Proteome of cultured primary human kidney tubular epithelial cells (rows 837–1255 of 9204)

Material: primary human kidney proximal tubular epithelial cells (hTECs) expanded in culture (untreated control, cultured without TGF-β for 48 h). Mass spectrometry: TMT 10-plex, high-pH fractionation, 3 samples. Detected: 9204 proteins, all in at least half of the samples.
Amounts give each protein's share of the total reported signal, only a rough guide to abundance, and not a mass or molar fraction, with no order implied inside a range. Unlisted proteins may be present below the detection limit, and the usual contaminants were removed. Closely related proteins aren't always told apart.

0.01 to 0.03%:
- ACAA2
- ACBD3
- ACOT9
- ACSL3
- ACTA2
- AGPS
- AGRN
- AHCYL1
- AKT1
- ALCAM
- ALDH1A1
- ALDH2
- ALDH4A1
- ANK2
- AP1B1
- AP1G1
- AP1M1
- AP2A2
- APEH
- API5
- APOL2
- ARFGAP3
- ARHGEF1
- ARHGEF2
- ARHGEF7
- ARPC1A
- ARPC4
- ATP6V0A1
- ATP6V1E1
- BAZ1B
- BCLAF1
- BIN1
- BIRC6
- BLVRA
- BOD1L1
- BTF3
- BZW2
- CACYBP
- CAMK2D
- CAPRIN1
- CARMIL1
- CASK
- CAT
- CCAR1
- CCDC47
- CCDC6
- CDV3
- CHCHD3
- CHMP4B
- CKB
- CLASP1
- CLINT1
- CLTA
- CLTB
- CLUH
- COL4A2
- COMT
- COPE
- COPS2
- COPS3
- CORO1B
- COX4I1
- CPD
- CSNK2A1
- CUL1
- CUL2
- CUL3
- CYB5R1
- DBNL
- DDX19A
- DDX27
- DDX42
- DDX6
- DEK
- DHX29
- DIS3
- DKC1
- DNAJA2
- DNAJB11
- DNAJB4
- DNAJC7
- DNAJC8
- DOCK1
- DOCK9
- DTYMK
- DYNC1I2
- DYNC1LI1
- DYNC1LI2
- EDC4
- EDF1
- EDIL3
- EGFR
- EIF2A
- EIF2AK2
- EIF3E
- EIF3F
- EIF3G
- EIF3H
- EIF3I
- EIF3J
- EIF4A2
- EIF4B
- EIF5
- EIF6
- ELAVL1
- ELP1
- EMC1
- EPHA2
- EPHX1
- ERBIN
- ERGIC1
- ERLIN2
- ERP44
- ESD
- ESYT2
- EXOC2
- EXOC4
- EXOC5
- FAM3C
- FAT1
- FILIP1L
- FKBP3
- FKBP9
- FNDC3B
- FTSJ3
- FUBP1
- FUBP3
- FUCA1
- FUCA2
- FYCO1
- GALNT7
- GAPVD1
- GDI1
- GFM1
- GLB1
- GLDC
- GLO1
- GLOD4
- GLRX3
- GMPS
- GNA13
- GNL3
- GOLGA2
- GOT1
- GPD2
- GPX1
- GRHPR
- GSR
- GSTK1
- GTF2I
- GTPBP4
- GYS1
- H0YHG0 DnaJ homolog subfamily C member 14
- H1-3
- HEATR1
- HERC4
- HEXA
- HGS
- HINT1
- HK2
- HM13
- HMGA1
- HNRNPA0
- HNRNPF
- HSD17B10
- HSD17B12
- HSPA4L
- HSPE1
- HSPG2
- HTATSF1
- HTT
- IDH3A
- IFI16
- IGF2BP2
- INPPL1
- IPO7
- IPO9
- ITGA2
- ITGA5
- ITGB5
- KHDRBS1
- KPNA6
- L1CAM
- LACTB
- LAD1
- LAMA5
- LAMB3
- LAMP1
- LNPEP
- LOXL2
- LRRC47
- LTN1
- LUC7L2
- MAGOH
- MAN2B1
- MAP1S
- MAP4K4
- MAP7D1
- MDN1
- MICAL3
- MLEC
- MMP14
- MOGS
- MTA2
- MTCH2
- MTCL1
- MTHFD1L
- MTOR
- MTPN
- MTREX
- MYBBP1A
- MYL9
- MYO18A
- MYO5A
- MYO9B
- NACA
- NANS
- NAP1L1
- NAT10
- NBAS
- NCEH1
- NEMF
- NF1
- NIPSNAP1
- NIPSNAP2
- NIT2
- NOP2
- NOP56
- NOP58
- NPC1
- NPLOC4
- NRD1
- NSDHL
- NSUN2
- NUCB1
- NUP153
- NUP205
- NUP214
- NUP98
- OCIAD2
- OGA
- OPTN
- OTUB1
- PAPSS1
- PARP14
- PARVA
- PCBP2
- PCMT1
- PDGFRB
- PDHA1
- PDIA5
- PDLIM4
- PDXDC1
- PEPD
- PFAS
- PGM2L1
- PGRMC2
- PHLDB1
- PHLDB2
- PICALM
- PIP4K2C
- PLAA
- PLBD2
- PLCB3
- PMM2
- PMPCA
- PNPLA6
- PNPT1
- POLR2A
- POLR2B
- PON2
- POSTN
- PPID
- PPP1R18
- PPP2CB
- PPP3CA
- PPP5C
- PRDX4
- PRKACA
- PRKAR2A
- PRMT5
- PRPF40A
- PRRC2A
- PSMA4
- PSMA5
- PSMB1
- PSMB2
- PSMB7
- PSMC6
- PSMD4
- PSMD5
- PSMD8
- PSME3
- PTGES3
- PTK2
- PTMA
- PUF60
- PXDN
- PXN
- RAB14
- RAB1B
- RAB32
- RAB3GAP1
- RAD23B
- RANBP1
- RAP1GDS1
- RBM14
- RBM25
- RCC2
- RCN3
- REEP5
- RIGI
- RPL18
- RPL19
- RPL31
- RPL36
- RPL36A
- RPL37A
- RPS21
- RPS24
- RPS25
- RPS28
- RRAS2
- RRP12
- RSU1
- RUFY1
- S100A2
- SACM1L
- SAMHD1
- SAMM50
- SART3
- SCFD1
- SCIN
- SCP2
- SCRIB
- SCRN1
- SDF4
- SDHB
- SEC16A
- SEC22B
- SEC61A1
- SEC62
- SEC63
- SERPINB1
- SERPINE2
- SF3A1
- SF3A3
- SH3BP4
- SKP1
- SLC25A1
- SLC25A12
- SLC25A5
- SLC3A2
- SLTM
- SMARCA1
- SMARCC2
- SNRNP70
- SNX1
- SNX2
- SNX6
- SPCS2
- SPECC1
- SPECC1L
- SRM
- SRP54
- SRPRA
- SRSF3
- SRSF4
- SSRP1
- STAU1
- STK10
- STMN1
- STOM
- SUB1
- SUCLA2
- SUGT1
- SUPT5H
- SWAP70
- TAF15
- TBCE
- TBL2
- TCERG1
- TCIRG1
- TFG
- THOP1
- TICAM2
- TLN2
- TMED2
- TMEM214
- TMEM43
- TMX3
- TNFAIP2
- TNS3
- TPD52L2
- TRAP1
- TRIOBP
- TRMT10C
- TUBB6
- TWF1
- TWF2
- TXLNA
- U2SURP
- UBTF
- UMPS
- USP15
- USP47
- VPS26A
- VPS29
- VWA8
- WASHC4
- WASHC5
- WDR44
- XPO7
- XRN2
- YLPM1
- YTHDF2
- ZC3H15
- ZC3HAV1
- ZNF638